Arabidopsis thaliana AT0ZI1 protein (ATOZI1)

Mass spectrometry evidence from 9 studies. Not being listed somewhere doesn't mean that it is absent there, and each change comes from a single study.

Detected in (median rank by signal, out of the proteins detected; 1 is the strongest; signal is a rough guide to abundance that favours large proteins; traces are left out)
* leaf trichomes; no. 210 of 940 (1 study)
* leaf; no. 1600 of 3700 (1 study)
* whole plant; no. 2700 of 10000 (1 study)
* seed; no. 2900 of 7800 (1 study)
* mature pollen; no. 2300 of 3700 (1 study)

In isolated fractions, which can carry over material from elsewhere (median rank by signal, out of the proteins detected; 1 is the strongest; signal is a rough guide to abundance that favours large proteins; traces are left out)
* leaf, thylakoid membranes; no. 280 of 2000 (1 study)
* shoot, thylakoids; no. 680 of 2600 (1 study)

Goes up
* 6-day-old Arabidopsis thaliana Col-0 seedlings; lincomycin vs untreated, in Col-0: 2.1-fold (n=3)

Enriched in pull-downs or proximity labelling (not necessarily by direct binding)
* anti-GFP pull-downs from nuclear extracts of induced inflorescences of Arabidopsis thaliana pSPL:SPL-GFP pAP1:AP1-GR ap1 cal plants at 9 days after induction vs nuclear extracts of induced inflorescences of Arabidopsis thaliana pSPL:SPL-GFP pAP1:AP1-GR ap1 cal plants at 9 days after induction; SPL-GFP anti-GFP pull-down vs input: 3.7-fold (n=4)